LOC100796209 Probable bifunctional methylthioribulose-1-phosphate dehydratase/enolase-phosphatase E1 in Glycine max

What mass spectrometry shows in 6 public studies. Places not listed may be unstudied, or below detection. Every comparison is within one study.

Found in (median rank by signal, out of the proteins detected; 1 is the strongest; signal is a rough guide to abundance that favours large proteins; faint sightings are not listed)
* leaf: rank 1200 of 4500 (2 studies, 910 to 1500)
* seed: rank 1500 of 3500 (1 study)
* root: rank 2100 of 5500 (1 study)
* radicle: rank 1700 of 3100 (1 study)
* alternative protein food: rank 2100 of 4300 (1 study)